## MICOS complex subunit (A0A0D9RL54) in Chlorocebus sabaeus

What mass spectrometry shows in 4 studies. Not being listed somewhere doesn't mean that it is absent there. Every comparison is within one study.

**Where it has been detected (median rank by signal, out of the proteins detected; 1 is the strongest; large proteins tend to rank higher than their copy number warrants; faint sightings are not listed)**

Vero E6 cells (Chlorocebus sabaeus with Severe acute respiratory syndrome coronavirus 2)	no. 2000 of 4400 (3 studies, 1400 to 3400)
COS-7 cells	no. 2800 of 7900 (1 study)
Vero E6 cells	no. 3200 of 6100 (1 study)